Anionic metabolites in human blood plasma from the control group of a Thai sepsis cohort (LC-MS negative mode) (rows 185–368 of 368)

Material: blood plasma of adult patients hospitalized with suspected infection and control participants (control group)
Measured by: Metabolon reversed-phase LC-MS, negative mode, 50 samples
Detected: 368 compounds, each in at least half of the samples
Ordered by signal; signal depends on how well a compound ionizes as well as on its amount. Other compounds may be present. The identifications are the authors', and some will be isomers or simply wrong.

Compound,Seen in
N-Acetylmethionine,50/50
Decadienedioic acid (tentative),49/50
FA 16:1;DC (tentative),50/50
Valeric acid,50/50
3-Hydroxy-2-methylpyridine sulfate,44/50
1-Carboxyethylphenylalanine,50/50
MG 20:3,45/50
3-Hydroxyhexanoic acid,50/50
Perfluorooctanoic acid,50/50
2-Hydroxybehenic acid,50/50
Deoxycholic acid 12-sulfate (tentative),42/50
6-Oxopiperidine-2-carboxylic acid,49/50
N6-Acetyllysine,50/50
N-Palmitoylserine,47/50
Glycolithocholic acid,38/50
Salicyluric acid,48/50
Tyramine O-sulfate,48/50
2-Hydroxyarachidic acid (tentative),50/50
4-Hydroxyphenylpyruvic acid,48/50
1-Carboxyethylvaline,50/50
Thyroxine,50/50
MG 22:6,44/50
2-Methylcitric acid or Homocitric acid,34/50
Eugenol sulfate,45/50
N-Acetyl-beta-alanine,50/50
Methyl glucopyranoside,43/50
Thymol sulfate,47/50
Tetradecadienedioic acid (tentative),49/50
2-Naphthol sulfate,50/50
4-Hydroxyphenylacetic acid,49/50
LPG 16:0 (tentative),50/50
6-Bromotryptophan,50/50
MG 18:3,47/50
Tridecenedioic acid (tentative),50/50
2-Hydroxyoctanoic acid,50/50
N-Palmitoylglycine,50/50
4-Acetylphenyl sulfate,50/50
N-Acetylvaline,50/50
"12,13-DiHOME",46/50
4-Vinylguaiacol sulfate,46/50
Docosanedioic acid,50/50
11beta-Hydroxyandrosterone glucuronide,48/50
Taurochenodeoxycholic acid 3-sulfate,47/50
Androsterone glucuronide,48/50
FA 10:1,48/50
Cinnamoylglycine,33/50
LPA 16:0,48/50
Homocitrulline,48/50
"5alpha-Androstane-3alpha,17beta-diol monosulfate",46/50
Metabolonic lactone sulfate,49/50
o-Cresol sulfate,50/50
Phenylpyruvic acid,50/50
"9,10-DiHOME",42/50
Saccharin,43/50
Tetrahydrocortisol glucuronide,48/50
Dopamine 4-sulfate,40/50
LPA 20:4,45/50
Androstanediol monosulfate,30/50
Vanillylmandelic acid,48/50
Cortisone,49/50
C-Glycosyltryptophan,50/50
N-Acetylphenylalanine,50/50
2-Hydroxysebacic acid,50/50
FA 12:1;DC (tentative),50/50
Ferulic acid 4-sulfate,42/50
4-Hydroxychlorothalonil,38/50
Taurodeoxycholic acid 3-sulfate,39/50
Isoursodeoxycholic acid sulfate,40/50
p-Cresol glucuronide (tentative),39/50
N-Acetylleucine,47/50
Acisoga,50/50
gamma-CEHC,50/50
Deoxycholic acid glucuronide,46/50
2-Methoxyresorcinol sulfate,38/50
"5alpha-Androstane-3alpha,17beta-diol disulfate",40/50
"1,3-Dimethyluric acid",36/50
Ethyl beta-glucopyranoside,46/50
Malonic acid,36/50
LPG 18:2 (tentative),49/50
N-Oleoylserine,50/50
Propionylglycine,48/50
1-Carboxyethylleucine,50/50
N-Acetyl-2-aminooctanoic acid (tentative),50/50
"5alpha-Androstane-3beta,17alpha-diol disulfate",42/50
Vanilloylglycine,46/50
N-Acetyltryptophan,50/50
N-Acetylisoleucine,43/50
1-Carboxyethylisoleucine,50/50
Succinimide,41/50
Inosine,50/50
Isobutyrylglycine,46/50
5-Hydroxyhexanoic acid,35/50
2-Furoylglycine,33/50
Etiocholanolone glucuronide,48/50
2-Hydroxyhexanoic acid,44/50
2-Aminophenol sulfate,50/50
3-Indoleglyoxylic acid,45/50
Pantoic acid,43/50
Cortolone glucuronide,48/50
"cis-3,4-Methyleneheptanoic acid",42/50
beta-Citrylglutamic acid,50/50
4-Hydroxyphenylacetylglutamine,49/50
Isovalerylglycine,44/50
N-Acetylalliin,46/50
"5alpha-Pregnane-3beta,20alpha-diol monosulfate",45/50
4-Methylguaiacol sulfate,40/50
"1,3,7-Trimethyluric acid",37/50
4-Methoxyphenol sulfate,45/50
"5alpha-Pregnane-3beta,20beta-diol monosulfate",46/50
Uracil,39/50
Pregnanediol-3-glucuronide,44/50
4-Chlorobenzoic acid,49/50
5alpha-Pregnane-diol disulfate,40/50
N-Oleoyltaurine,40/50
Gentisic acid,41/50
Picolinoylglycine,49/50
Hexanoylglutamine,48/50
Riboflavin,49/50
3-Hydroxydodecanedioic acid (tentative),35/50
"5alpha-Androstane-3beta,17beta-diol monosulfate",41/50
Propyl 4-hydroxybenzoate sulfate,30/50
3-Acetylphenol sulfate,44/50
N-Acetyltyrosine,46/50
N-Formylphenylalanine,45/50
Dihydroferulic acid,31/50
Vanillactic acid,50/50
Hyocholic acid,45/50
Butyrylglycine,43/50
3-Ethylcatechol sulfate,37/50
N6-Carbamoylthreonyladenosine,48/50
Indole-7-acetic acid,26/50
"2,4-Dimethylphenol sulfate or 2,5-Dimethylphenol sulfate",45/50
Chenodeoxycholic acid sulfate,43/50
Linoleoyl ethanolamide,36/50
"trans-3,4-Methyleneheptanoic acid",30/50
Umbelliferone sulfate,41/50
Glycohyocholic acid,37/50
1-Carboxyethyltyrosine,49/50
Phenol glucuronide,44/50
3-(3-Hydroxyphenyl)propionic acid sulfate,30/50
2-Aminooctanoic acid,49/50
Phenylacetic acid,42/50
2-Hydroxyfluorene sulfate,37/50
Vanillic alcohol sulfate,38/50
Glycomuricholic acid (tentative),33/50
N-Palmitoyltaurine,31/50
N-Stearoyltaurine,39/50
2'-Deoxyuridine,45/50
2'-O-Methyluridine,49/50
Indolebutyric acid,43/50
"5alpha-Androstan-3alpha,17alpha-diol monosulfate",34/50
2-Methoxyhydroquinone sulfate,31/50
3-(3-Amino-3-carboxypropyl)uridine (tentative),47/50
Homovanillic acid,32/50
Indoleacetylglutamine,35/50
Hexanoylglycine,34/50
17alpha-Hydroxypregnenolone 3-sulfate,42/50
Methylnaphthyl sulfate (tentative),36/50
Dihydroferulic acid sulfate,30/50
8-Methoxykynurenic acid,40/50
3-Methoxytyramine sulfate,47/50
Tauroursodeoxycholic acid,31/50
3-Hydroxyhippuric acid sulfate,26/50
Phenylacetylserine,29/50
5-Hydroxyindole sulfate,31/50
N-Carbamoylvaline,27/50
Phenylacetylglutamic acid,31/50
Tetrahydrocortisol sulfate,33/50
Isoleucylglycine,30/50
Pregnanolone sulfate or Allopregnanolone sulfate,30/50
Indole-3-carboxylic acid,35/50
I-Urobilinogen,25/50
11beta-Hydroxyetiocholanolone glucuronide (tentative),25/50
N6-Succinyladenosine,33/50
2-Ethylphenyl sulfate,27/50
"5alpha-Androstane-3alpha,17alpha-diol disulfate",28/50
3beta-Hydroxy-5-cholenoic acid,28/50
S-Adenosylhomocysteine,29/50
Phenylacetylglycine,26/50
Pyrraline,25/50
delta-CEHC,31/50
3-Hydroxypropylmercapturic acid,30/50
N6-Methyladenosine,26/50
Tricarballylic acid,27/50